Daphnia magna APZ42_025954 Guanine nucleotide binding protein, beta subunit

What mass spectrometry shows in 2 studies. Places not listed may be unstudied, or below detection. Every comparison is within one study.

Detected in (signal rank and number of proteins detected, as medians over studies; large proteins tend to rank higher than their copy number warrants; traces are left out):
- gut [rank 920 of 5000 (1 study)]
- whole body [rank 1900 of 4400 (1 study)]
- whole organism [rank 1500 of 2300 (1 study)]